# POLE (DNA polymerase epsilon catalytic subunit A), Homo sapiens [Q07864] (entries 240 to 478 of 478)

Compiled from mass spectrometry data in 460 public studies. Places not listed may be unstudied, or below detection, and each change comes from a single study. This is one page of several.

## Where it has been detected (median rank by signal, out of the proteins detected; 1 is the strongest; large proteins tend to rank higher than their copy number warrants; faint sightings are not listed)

PC-3 cells; #4500 of 7500 (4 studies, 2500 to 5000)
BE(2)-C cells; #4500 of 7400 (1 study)
SW1990 cells; #4400 of 7000 (1 study)
LP-1 cells; #4800 of 8100 (1 study)
U-87 MG cells; #4800 of 7900 (2 studies, 3900 to 5600)
synovial fibroblasts; #4200 of 6000 (1 study)
SW1463 cells; #5000 of 8600 (1 study)
fibroblasts (Homo sapiens with Human betaherpesvirus 5); #4500 of 6900 (1 study)
HFFF-TERT fibroblasts (Homo sapiens with Human betaherpesvirus 5); #4800 of 7800 (1 study)
AC16 cells; #4400 of 6500 (2 studies, 4300 to 4400)
LNCaP cells; #5100 of 8800 (1 study)
EBC-1 cells; #4600 of 7100 (1 study)
WM239A cells; #4700 of 7100 (1 study)
MEG-01 cells; #4800 of 7400 (1 study)
lentoid bodies; #5200 of 8700 (1 study)
H441 cells; #4900 of 7700 (2 studies, 4900 to 5000)
HFFF2 cells (Homo sapiens with Human betaherpesvirus 5); #4700 of 6800 (1 study)
iPSC-derived neuronal cells; #4900 of 7600 (1 study)
AsPC-1 cells; #4700 of 6700 (1 study)
iPSC-derived astrocytes (Homo sapiens with JC polyomavirus); #5000 of 7600 (1 study)
OPM-2 cells; #5200 of 8100 (1 study)
ovarian tumor; #5500 of 8900 (1 study)
glioblastoma cells; #5000 of 7200 (1 study)
mobilized peripheral blood CD34+ cells; #5400 of 8300 (1 study)
gastric cancer cell lines; #5100 of 7500 (1 study)
PSN1 cells; #5600 of 8900 (1 study)
cholangiocytes; #5200 of 7500 (1 study)

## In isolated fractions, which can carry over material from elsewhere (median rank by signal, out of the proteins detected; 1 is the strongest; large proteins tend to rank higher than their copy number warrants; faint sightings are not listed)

Jurkat cells, extracellular vesicles; #470 of 3600 (1 study)
HEK293 cells, chromatin; #870 of 4500 (1 study)
HEK293F cells, nucleus; #950 of 5100 (1 study)
Huh7 cells, nucleus; #910 of 4200 (1 study)
HEK293T cells, FUS droplets; #680 of 2400 (1 study)
glioblastoma cells, mitochondria-associated membranes; #1300 of 7500 (1 study)
HEK293 cells, polysome fractions 9-10; #810 of 2900 (1 study)
fibroblasts, nucleus; #1800 of 6600 (1 study)
fibroblasts, cytosol (Homo sapiens with Murine respirovirus); #1700 of 5900 (1 study)
fibroblasts, cytosol; #1700 of 6100 (1 study)
HEK293T cells, microsomes; #1800 of 6400 (1 study)
fibroblasts, nucleus (Homo sapiens with Murine respirovirus); #1800 of 6600 (1 study)

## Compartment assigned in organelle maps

nucleus; NCI-H1975 cells, NCI-H2009 cells, U2OS cells
nucleosol; HCC827 cells, NCI-H322 cells

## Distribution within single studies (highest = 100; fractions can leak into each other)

embryoid bodies 100, induced pluripotent stem cells 86, foreskin fibroblasts 37
embryonic stem cells 100, embryoid bodies 74, foreskin fibroblasts 57
HL-60 cells 100, NB4 cells 94, ML-2 cells 89, KG-1a cells 81, down to MOLM-13 cells 6
KARPAS-45 cells 100, RPMI-8402 cells 96, PEER cells 82, BE-13 cells 79, down to MN-60 cells 37
KYSE-270 cells 100, COR-L24 cells 87, SU.86.86 cells 45, TT cells 7
HEK293T cells 100, CAL-33 cells 52, SK-N-AS cells 52, Jurkat cells 49
skull 100, vertebra 72, pelvis 37
HEK293T cells 100, HCT116 cells 96, U2OS cells 68, RPE1 cells 49
SK-MEL-2 cells 100, K562 cells 89, BLM cells 86, A431 cells 77, down to LPS141 cells 48
MIA PaCa-2 cells 100, Panc 10.05 cells 83, PANC-1 cells 76, SW1990 cells 30, down to HPAC cells 14
K562 cells 100, HEK293 cells 77, MCF7 cells 50, U2OS cells 49, down to LNCaP cells 3
MOLM-16 cells 100, K562 cells 100, NOMO-1 cells 47
fractions of HEK293T cells: whole 100, microsomes 75, REEP5-positive ER membrane vesicles 42
fractions of HEK293T cells: whole 100, microsomes 75, SEC61b-positive ER membrane vesicles 58

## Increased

human 22Rv1 prostate cancer cells vs human RWPE-1 benign prostate epithelial cells | 22Rv1 prostate cancer cells vs benign RWPE-1 cells, both in MEM | 2.5× (n=3)
primary B cells isolated from human peripheral blood and cultured | EBV infection (2 days) vs uninfected | 1.5× (n=3)
primary B cells isolated from human peripheral blood and cultured | EBV infection (4 days) vs uninfected | 5× (n=3)
primary B cells isolated from human peripheral blood and cultured | EBV infection (7 days) vs uninfected | 4.3× (n=3)
primary B cells isolated from human peripheral blood and cultured | EBV infection (14 days) vs uninfected | 3.1× (n=3)
primary B cells isolated from human peripheral blood and cultured | EBV infection (28 days) vs uninfected | 3.1× (n=3)
crude chromatin fraction of human HEK293 cells | heat shock vs control | 2.7× (n=3)
crude chromatin fraction of human HEK293 cells | heat shock followed by recovery vs control | 2.2× (n=3)
human Flp-In T-REx HEK293 cells inducibly expressing V5-FLAG-tagged GCase or empty vector | E326K GCase overexpression vs empty vector | 1.3× (n=2)
human hTERT-RPE-1 cells synchronised with palbociclib | 6 h (S phase) vs 0 h after release from palbociclib arrest | 1.4× (n=2)
human hTERT-RPE-1 cells synchronised with palbociclib | 10 h (G2) vs 0 h after release from palbociclib arrest | 1.5× (n=2)
human hTERT-RPE-1 cells synchronised with palbociclib | 15 h (M/early G1) vs 0 h after release from palbociclib arrest | 1.5× (n=2)
human induced pluripotent stem cells 201B7 vs human dermal fibroblasts HDF1388 in culture | iPSC 201B7 vs parental dermal fibroblasts | quantified only in iPSC (n=3)
human K029A melanoma cells | pitavastatin plus GGPP vs pitavastatin alone, in BRAF-inhibitor resistant cells | 1.4× (n=3)
early-stage non-small cell lung cancer tumours | squamous cell carcinoma vs adenocarcinoma | 1.5× (n=32)
early-stage non-small cell lung cancer tumours | large cell carcinoma vs adenocarcinoma | 1.3× (n=22)
early-stage non-small cell lung cancer tumours | large cell neuroendocrine carcinoma vs adenocarcinoma | 2.2× (n=10)
laser-microdissected cells from formalin-fixed prostate tissue of a patient with signet ring cell carcinoma | signet ring carcinoma cells vs non-cancerous epithelial cells | quantified only in signet ring cells (n=3)
human PSN1 pancreatic cancer cells | JNJ-64619178 plus indisulam (96 h) vs DMSO | 1.6× (n=8)
human induced pluripotent stem cell-derived retinal pigment epithelium monolayers | 48 h after enzymatic dissociation vs undissociated monolayer | 2× (n=3)

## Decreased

human 1BR3-hTERT immortalized fibroblasts | 6 Gy irradiation (48 h) vs untreated, in PBRM1 knockout cells | 2.6× (n=2)
human 22Rv1 prostate cancer cells | PeS-9 (4 µM, 48 h) vs DMSO vehicle | 2.4× (n=3)
human A375 melanoma cells | gemcitabine plus JNK-IN-8 vs gemcitabine alone | quantified only in gemcitabine (n=3)
human A375 melanoma cells | riboflavin-deficient vs 1 µM riboflavin medium, 96 h | 2× (n=5)
human A375 melanoma cells | riboflavin-deficient vs 1 µM riboflavin medium, 144 h | 4.2× (n=5)
human A549 cells | PR8 wild-type influenza A virus infection vs mock | 2.2× (n=6)
human A549 cells | PR8 virus with NS1 F103/M106 infection vs mock | 2.2× (n=6)
human A549 lung adenocarcinoma cells | bleomycin (60 ug/mL, 72 h) vs DMSO control | 1.7× (n=5)
human A549 lung adenocarcinoma cells | dexamethasone (1 µM, 48 h) vs untreated | 2.6× (n=4)
human A549 lung carcinoma cells | cisplatin vs dimethylformamide vehicle | 3.4× (n=5)
chromatin fraction of human BLaER1 cells | 24 h after induction vs uninduced, both DMSO vehicle | 1.7× (n=3)
human BT474 breast cancer cells | 20 µM E2 vs untreated | 2.3× (n=4)
10-week cortical organoids differentiated from human induced pluripotent stem cells vs human induced pluripotent stem cells (UCLiOO017-A-1 line) | cortical organoids (IDMA medium) vs undifferentiated iPSCs | quantified only in iPSC (n=3)
cultured human cells | covalent PIN1 inhibitor CL41 vs DMSO | 1.6× (n=2)
human neural stem cells differentiated in culture for 14 days vs human neural stem cells in culture | 14 days of differentiation (PBS) vs undifferentiated | 1.7× (n=3)
embryoid bodies differentiated from human HS980 embryonic stem cells vs human HS980 embryonic stem cells | embryoid body differentiation vs undifferentiated stem cells | 1.4× (n=3)
patient-derived GNS166 glioma stem cells cultured as adherent neural stem cell cultures | 5 µM FRB44 vs untreated | 1.8× (n=4)
patient-derived GNS166 glioma stem cells cultured as adherent neural stem cell cultures | 5 µM FRB56 vs untreated | 2× (n=4)
human GSC456 glioblastoma stem cells | YRDC knockdown vs control knockdown, both in high threonine medium | 1.4× (n=4)
human Hap1 cells | chloroquine vs untreated | 1.8× (n=2)
human Hap1 cells | chloroquine vs untreated, both DDI2 knockout | 1.9× (n=2)
human HCC827 lung adenocarcinoma cells | gefitinib-resistant HCC827/GR vs parental HCC827 | 1.8× (n=3)
human HEK293 wild-type cells | hypoxia (1% O2, 1 week) vs normoxia (21% O2) | 1.8× (n=3)
human HEK293T cells | chronic heat stress 39 °C for 1 day vs 37 °C, Hsp90α knockout | 1.8× (n=3)
human HEK293T cells | chronic heat stress 39 °C for 1 day vs 37 °C, Hsp90β knockout | 1.6× (n=3)
human HMC3 microglial cells | narciclasine (24 h) vs DMSO | 1.7× (n=3)
human HT-1080 fibrosarcoma cells | RSL3 vs vehicle (DMSO) | 1.4× (n=3)
human HT29 colorectal cancer cells | PHD2 and GSTP1 double knockout vs control | 2.1× (n=3)
human Huh7 hepatoma cells | 10 mM FAC with copper vs untreated | 1.6× (n=4)
human Huh7.5 hepatoma cells transduced with lentivirus | Zika virus infection vs mock, in empty-vector control cells | 3.9× (n=4)
human Huh7.5 hepatoma cells transduced with lentivirus | dengue virus 2 infection vs mock, in empty-vector control cells | 3.2× (n=5)
NP-40-insoluble fraction of human IMR90 lung fibroblasts | replicative senescent vs proliferative | 2.4× (n=4)
NP-40-insoluble fraction of human IMR90 lung fibroblasts | replicative senescent vs proliferative, both ATP-supplemented | 2.1× (n=4)
NP-40-soluble fraction of human IMR90 lung fibroblasts | replicative senescent vs proliferative | 2.2× (n=4)
total lysate of human IMR90 lung fibroblasts | replicative senescent vs proliferative | 2.3× (n=4)
proliferative early-passage human IMR90 lung fibroblasts | Inflachromene (5 days) vs untreated | quantified only in untreated (n=3)
proliferative early-passage human IMR90 lung fibroblasts | serum starvation (0.01% FBS, 1 day) vs complete medium | 5.3× (n=3)
human IMR90 lung fibroblasts | replicative senescence vs proliferative cells | 1.7× (n=4)
human IMR90 lung fibroblasts | replicative senescence vs proliferative | 1.5× (n=4)
human IMR90 lung fibroblasts | replicative senescence vs proliferative, both treated with 8 uM Bortezomib for 4 h | 1.5× (n=4)
human hiPSC-derived Ngn2-induced neurons vs human hiPSCs | Ngn2-induced neurons (18 days) vs hiPSCs | 5.4× (n=2)
H9 human embryonic stem cells differentiating into induced neurons by NGN2 induction | day 4 vs day 0 of neuronal differentiation | 1.4× (n=2)
H9 human embryonic stem cells differentiating into induced neurons by NGN2 induction | day 6 vs day 0 of neuronal differentiation | 1.6× (n=2)
H9 human embryonic stem cells differentiating into induced neurons by NGN2 induction | day 8 vs day 0 of neuronal differentiation | 2.2× (n=2)
H9 human embryonic stem cells differentiating into induced neurons by NGN2 induction | day 10 vs day 0 of neuronal differentiation | 2.5× (n=2)
H9 human embryonic stem cells differentiating into induced neurons by NGN2 induction | day 12 vs day 0 of neuronal differentiation | 2.5× (n=2)
human iPSC-derived cells carrying doxycycline-inducible NGN2, cultured feeder-free | day 7 of neuronal induction vs undifferentiated iPSCs | quantified only in iPSC (n=3)
human iPSC-derived cells carrying doxycycline-inducible NGN2, cultured feeder-free | day 14 of neuronal induction vs undifferentiated iPSCs | 5× (n=3)
human iPSC-derived cardiomyocytes | day 60 vs day 5 of maturation, wild type | 8.5× (n=3)
human iPSC-derived cardiomyocytes | day 60 vs day 5 of maturation, cTnC D65A mutant | 6× (n=3)
human iPSC-derived endothelial cells vs human induced pluripotent stem cells | iPSC-derived endothelial cells (day 21) vs undifferentiated iPSCs | quantified only in iPSC (n=3)
human induced pluripotent stem cells differentiated into keratinocytes in culture | day 17 of differentiation vs day 0 | 3.9× (n=5)
human KOLF2.1J iPSCs differentiated into neurons in culture | day 7 of neuronal differentiation vs undifferentiated iPSCs | 13× (n=5)
human KOLF2.1J iPSCs differentiated into neurons in culture | day 10 of neuronal differentiation vs undifferentiated iPSCs | 7.3× (n=5)
human KOLF2.1J iPSCs differentiated into neurons in culture | day 14 of neuronal differentiation vs undifferentiated iPSCs | 8.7× (n=5)
human KOLF2.1J iPSCs differentiated into neurons in culture | day 21 of neuronal differentiation vs undifferentiated iPSCs | 5.7× (n=5)
human KOLF2.1J iPSCs differentiated into neurons in culture | day 28 of neuronal differentiation vs undifferentiated iPSCs | 3.1× (n=5)
human NGN3-inducible iPSC-derived neurons (NGN3m line) differentiated in culture | day 5 vs day 0 of doxycycline-induced NGN3 differentiation | 4.2× (n=3)
human NGN3-inducible iPSC-derived neurons (NGN3m line) differentiated in culture | day 5 vs day 3 of doxycycline-induced NGN3 differentiation | 3.2× (n=3)
human Ff-I01 iPSCs differentiated into hepatocyte-like cells in 2D culture | day 4 of differentiation vs day 0 iPSCs | 2.2× (n=2)
human Ff-I01 iPSCs differentiated into hepatocyte-like cells in 2D culture | day 7 of differentiation vs day 0 iPSCs | 2.3× (n=3)
human Ff-I01 iPSCs differentiated into hepatocyte-like cells in 2D culture | day 9 of differentiation vs day 0 iPSCs | 2.1× (n=3)
human Ff-I01 iPSCs differentiated into hepatocyte-like cells in 2D culture | day 11 of differentiation vs day 0 iPSCs | 3.2× (n=3); this study has 3 more such comparisons
human K562 cells with SNORD98 gene inactivated | PMA vs untreated, in SNORD98-inactivated cells | 2.6× (n=4)
human K562 cells with SNORD91A gene inactivated | PMA vs untreated, in SNORD91A-inactivated cells | 2.4× (n=4)
NP-40-soluble proteins of human K562 cells | heat shock (0 h recovery) vs mock shock | 1.6× (n=3)
NP-40-soluble proteins of human K562 cells | heat shock (1 h recovery) vs mock shock | 1.5× (n=3)
NP-40-soluble proteins of human K562 cells | heat shock (2 h recovery) vs mock shock | 1.7× (n=3)
NP-40-soluble proteins of human K562 cells | heat shock (3 h recovery) vs mock shock | 1.6× (n=3)
human LNCaP cells grown in charcoal-stripped serum medium | 10 nM R1881 vs ethanol vehicle | quantified only in vehicle (n=3)
human LNCaP cells | compound T (48 h) vs DMSO | 2.9× (n=3)
human MCF7 breast cancer cells | STARD7 shRNA knockdown vs control shRNA | 2.2× (n=3)
human MCF7 breast cancer cells | tamoxifen-resistant (TAMR) vs parental, both serum-starved and unstimulated | 1.5× (n=3)
human MD55A3 melanoma cells | IFNγ (250 U/ml, 48 h) vs untreated | 87× (n=2)
human MDA-MB-231 triple-negative breast cancer cells | cisplatin-resistant vs cisplatin-sensitive | 1.7× (n=3)
human MDA-MB-231 breast cancer cells | palbociclib (7 days) vs DMSO, in serum-containing medium | 2× (n=2)
human MDA-MB-231 breast cancer cells | palbociclib (7 days) vs DMSO, serum-free medium for the last 24 h | 2× (n=3)
human MDA-MB-231 triple-negative breast cancer cells | radioresistant vs parental (radiosensitive) | 1.5× (n=3)
Mel-167 circulating melanoma tumor cell line with doxycycline-inducible CTTN shRNA | doxycycline-induced CTTN knockdown vs uninduced | 1.9× (n=3)
human MIA PaCa-2 pancreatic cancer cells | JPH203 vs untreated | 1.4× (n=3)
human MM.1S multiple myeloma cells | palbociclib (24 h) vs DMSO | 1.5× (n=2)
human MM.1S multiple myeloma cells | YKL-06-102 (24 h) vs DMSO | 1.5× (n=2)
human MM.1S multiple myeloma cells | E14 (1 µM, 18 h) vs DMSO | 1.9× (n=4)
human MO3.13 oligodendroglial cell line | PMA (96 h) vs untreated | 1.9× (n=3)
human OMM2.5 uveal melanoma cells expressing Cas9 with a doxycycline-inducible CDS2 sgRNA | doxycycline-induced CDS2 knockout vs DMSO vehicle | 2.1× (n=3)
human PANC-1 pancreatic cancer cells | RMC-7977 (24 h) vs DMSO | 1.5× (n=3)
human PANC-1 pancreatic cancer cells | RMC-7977 (168 h) vs DMSO | 2.3× (n=3)
human pancreatic ductal adenocarcinoma cells | JWJ-01-306 (5 days) vs DMSO | 1.5× (n=3)
pancreatic cells differentiated in vitro from human embryonic stem cell line HUES8 | day 59 duct-like organoids vs day 13 pancreatic progenitors | 1.5× (n=3)
human PaTu-8902 pancreatic cancer cells | 5 uM brequinar (7 days) vs DMSO | 1.5× (n=3)
human PC3 cells | compound T (48 h) vs DMSO | 4.3× (n=3)
human PC-3 prostate cancer cells | β-boswellic acid (50 µM, 48 h) vs untreated | 2.8× (n=3)
human ReNcell neural stem cells differentiated into neurons | day 3 vs day 0 of neuronal induction, 2D culture | 3.3× (n=2)
human ReNcell neural stem cells differentiated into neurons | day 8 vs day 0 of neuronal induction, 2D culture | 3.5× (n=2)
human ReNcell neural stem cells differentiated into neurons | day 18 vs day 0 of neuronal induction, 2D culture | 2.5× (n=2)
human ReNcell neural stem cells differentiated into neurons | day 3 vs day 0 of neuronal induction, 3D culture | 1.8× (n=2); this study has 2 more such comparisons
human SH-SY5Y neuroblastoma cells | differentiation for 10 days vs undifferentiated, wild type | quantified only in WT undifferentiated (n=3)
human SU-DHL-6 diffuse large B cell lymphoma cells | EZH2 inhibitor vs DMSO | 1.6× (n=4)
human SW1222 colorectal cancer cells | hypoxia vs normoxia, both at pH 6.4 | 1.6× (n=3)
human SW1222 colorectal cancer cells | acidic pH 6.4 vs pH 7.4, both in hypoxia | 1.8× (n=3)
human U2OS osteosarcoma cells | Nutlin-3a (24 h) vs DMSO, in parental cells | 2.2× (n=10)
human U2OS osteosarcoma cells | Nutlin-3a (24 h) vs DMSO, in RFX7 knock-out cells | 2.1× (n=10)
chromatin fraction of human U2OS cells | H2O2 (60 min) vs untreated | 1.7× (n=4)
human U2OS cells | EL133 vs DMSO | 2.5× (n=4)
human U2OS cells | Bardoxolone vs DMSO | 1.6× (n=4)
human U2OS cells | EL133 vs Bardoxolone | 1.6× (n=4)
human UM-Chor1 chordoma cells expressing Cas9 | TBXT-inhibiting DARPin D4 vs control DARPin E3_5, both with IGFBP3 knockout | quantified only in IGFBP3 KO (n=3)
human VL-17A cells (HepG2 derivative overexpressing alcohol dehydrogenase and CYP2E1) | 100 mM ethanol for 48 h vs untreated | 1.6× (n=5)
human WaGa Merkel cell carcinoma cells | TA shRNA knockdown vs no knockdown, both with doxycycline for 9 days | 2.6× (n=3)
human WaGa Merkel cell carcinoma cells | TA shRNA knockdown vs wild type (10 days) | 1.7× (n=3)

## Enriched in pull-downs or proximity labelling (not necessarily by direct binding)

anti-FLAG pull-downs from human 293FT cells | FLAG-SPSB1 pull-down vs empty vector pull-down | quantified only in SPSB1 bait (n=4)
streptavidin pull-downs of biotinylated proteins from human cells with doxycycline-inducible TurboID fusions | RAF1 catalytic domain-TurboID vs GFP-TurboID, both in full medium | 2.3× (n=3)
streptavidin pull-downs of biotinylated proteins from human cells with doxycycline-inducible TurboID fusions | RAF1 catalytic domain-TurboID vs GFP-TurboID, both serum starved for 20 h | 2.2× (n=3)
streptavidin pull-downs of biotinylated proteins from human cells with doxycycline-inducible TurboID fusions | RAF1 catalytic domain-TurboID vs GFP-TurboID, both amino acid starved for 30 min | 2.5× (n=3)
biotinylated DNA pull-downs from nuclear extracts of human glioblastoma stem cells | IQGAP3 promoter region 1 DNA pull-down vs control pull-down | 11× (n=2)
biotinylated DNA pull-downs from nuclear extracts of human glioblastoma stem cells | IQGAP3 promoter region 2 DNA pull-down vs control pull-down | 14× (n=2)
streptavidin pull-downs of biotinylated proteins from human HAP1 cells | TurboID-PARP7 pull-down vs parental cells without TurboID | 7.9× (n=3)
anti-HA pull-downs from formaldehyde-crosslinked human HAP1 cells | SRBD1-HA pull-down vs parental cells without HA tag | 5.2× (n=4)
anti-FLAG pull-downs from human Flp-In T-REx HEK-293 cells expressing BirA-FLAG-GATAD1 | GATAD1 S102D pull-down vs non-induced control | 2.3× (n=3)
GFP-Trap pull-downs from human HEK293 cells overexpressing EGFP-tagged constructs | EGFP-MAST1 truncation mast27 pull-down vs EGFP alone | 8.1× (n=3)
pull-downs from the nuclear fraction of DSP-crosslinked human HEK293-F cells | anti-CCT3 IP vs mock IgG IP, nuclear fraction | quantified only in nucleus CCT3 (n=4)
Halo-tag affinity purifications from transiently transfected human 293T cells | Halo-SAP25 del110-119 pull-down vs Halo alone | quantified only in SAP25 del110-119 (n=3)
anti-GFP chromatin pull-downs from human HEK293T cells with doxycycline-induced GFP-tagged protein | ZBTB11-GFP pull-down vs GFP alone | quantified only in ZBTB11-GFP (n=2)
anti-GFP chromatin pull-downs from human HEK293T cells with doxycycline-induced GFP-tagged protein | ZBTB7A-GFP pull-down vs GFP alone | quantified only in ZBTB7A-GFP (n=2)
anti-GFP pull-downs from human HEK293T cells transiently expressing GFP-fusion proteins | GFP-TRIB3 pull-down vs GFP alone | 13× (n=3)
anti-GFP pull-downs from human HEK293T cells transiently expressing GFP-fusion proteins | GFP-TRIB3 N-terminal deletion pull-down vs GFP alone | 16× (n=3)
anti-GFP pull-downs from human HEK293T cells transiently expressing GFP-fusion proteins | GFP-TRIB3 C-terminal deletion pull-down vs GFP alone | 15× (n=3)
streptavidin pull-downs from human 293T cells expressing TurboID | TurboID-FOXD1 pull-down vs TurboID alone | quantified only in FOXD1 bait (n=3)
streptavidin pull-downs of biotinylated proteins from human HEK293T cells expressing miniTurbo fusions | MAFG miniTurbo pull-down (DMSO) vs NLS-miniTurbo control | 16× (n=2)
streptavidin pull-downs of biotinylated proteins from human HEK293T cells expressing miniTurbo fusions | ZNF746 miniTurbo pull-down (DMSO) vs NLS-miniTurbo control | 2× (n=3)
streptavidin pull-downs of biotinylated proteins from live human HEK293T cells expressing APEX2 constructs | APEX2-lamin A fusion vs free APEX2 | 2.9× (n=4)
streptavidin pull-downs from methanol-fixed human HEK293T cells expressing profilin 1 variants, labelled in trans with antibody-APEX2 | SunTag-tagged PFN1 G118V vs untagged PFN1 G118V | 2.6× (n=3)
ChIP pull-downs of crosslinked chromatin from human Jurkat cells | MYB ChIP vs IgG ChIP, both DMSO-treated | 2× (n=4)
ChIP pull-downs of crosslinked chromatin from human Jurkat cells | MYB ChIP vs IgG ChIP, both dTAG-treated | quantified only in dTAG MYB (n=4)
human NCI-H69 small cell lung cancer cells | EZH2 ProtA-TurboID vs IgG control, after DMSO | 2.4× (n=3)
streptavidin pull-downs from human U2OS Flp-In T-REx cells expressing TurboID fusions, induced with tetracycline for 24 h | TurboID-Δ133p53α pull-down vs TurboID alone | 2.3× (n=3)
streptavidin pull-downs from human U2OS Flp-In T-REx cells expressing TurboID fusions, induced with tetracycline for 24 h | TurboID-Δ40p53α pull-down vs TurboID alone | 4.8× (n=3)

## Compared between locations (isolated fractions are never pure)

Homo sapiens | fibroblasts vs iPSCs | 2.3× lower (n=3)
Homo sapiens | foreskin fibroblasts vs H9 embryonic stem cells | 1.4× lower (n=3)
Homo sapiens | foreskin fibroblasts vs HS980 embryonic stem cells | 1.7× lower (n=3)
Homo sapiens | immortalized HCMEC/D3 cells vs primary HBMVEC | 2.1× higher (n=3)
Homo sapiens | HCT116 vs HCT15 cells, both with BSA vehicle | 1.8× higher (n=6)
Homo sapiens HEK293F cells | nuclear fraction vs cytoplasmic fraction | 4.3× higher (n=4)
human HEK293T cells expressing cleavable epitope-tagged REEP5 | microsomes vs cell lysate | 1.3× lower (n=3)
human HEK293T cells expressing cleavable epitope-tagged SEC61b | microsomes vs cell lysate | 1.4× lower (n=3)
Homo sapiens | skull vs pelvis | 2.6× higher (n=15)

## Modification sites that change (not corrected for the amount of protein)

S1184 phosphorylation (Q07864): human BL-2 Burkitt lymphoma cells | 30 min anti-IgM stimulation vs unstimulated, both with DMSO solvent | 1.6× lower (n=2)
S1208 phosphorylation (Q07864): human DLD-1 cells | 10% serum (10 min) vs untreated | 59× higher (n=4)
S1297 phosphorylation (Q07864): human BL-2 Burkitt lymphoma cells | 30 min anti-IgM stimulation vs unstimulated, both with DMSO solvent | 1.6× higher (n=2)
S1297 phosphorylation (Q07864): human BT-474 cells | 10% serum (10 min) vs untreated | 2.6× higher (n=4)
S1297 phosphorylation (Q07864): human DLD-1 cells | 10% serum (10 min) vs untreated | 15× higher (n=4)
S1297 phosphorylation (Q07864): human HaCaT cells | 10% serum (10 min) vs untreated | 58× higher (n=4)
S1297 phosphorylation (Q07864): human HCT116 cells | Salmonella infection (30 min) vs uninfected | 1.5× higher (n=3)
S1297 phosphorylation (Q07864): human HCT116 cells | Salmonella infection for 2 h vs 30 min | 1.9× lower (n=3)
S1940 phosphorylation (Q07864): human OVCAR5 ovarian cancer cells | cisplatin for 24 h vs untreated, V5-CT45 cells | quantified only in CT45 untreated (n=4)
S1940 phosphorylation (Q07864): human pancreatic ductal adenocarcinoma cells | copanlisib (24 h) vs vehicle control (24 h) | 2.1× lower (n=3)
S1940 phosphorylation (Q07864): human pancreatic ductal adenocarcinoma cells | copanlisib plus subasumstat (24 h) vs vehicle control (24 h) | 2.3× lower (n=3)
T2023 phosphorylation (Q07864): human NCI-H358 lung cancer cells | MRTX1257 (24 h) vs DMSO | 1.4× lower (n=4)
T2023 phosphorylation (Q07864): human MIA PaCa-2 pancreatic cancer cells | MRTX1257 (24 h) vs DMSO | 1.7× lower (n=4)
T2023 phosphorylation (Q07864): human PANC-1 pancreatic carcinoma cells | vvDD-IL2 vaccinia virus infection vs mock | 1.9× lower (n=4)
T2023 phosphorylation (Q07864): human pancreatic ductal adenocarcinoma cells | copanlisib (24 h) vs vehicle control (24 h) | 5.8× lower (n=3)
T2023 phosphorylation (Q07864): human pancreatic ductal adenocarcinoma cells | copanlisib plus subasumstat (24 h) vs vehicle control (24 h) | 3.4× lower (n=3)
T2023 phosphorylation (Q07864): human RPE-1 retinal pigment epithelial cells | DYRK1A(WT)-SFB overexpression vs parental | 3× lower (n=4)
T2023 phosphorylation (Q07864): human RPE-1 retinal pigment epithelial cells | kinase-dead DYRK1A(K188R)-SFB vs wild-type DYRK1A-SFB overexpression | 3× higher (n=4)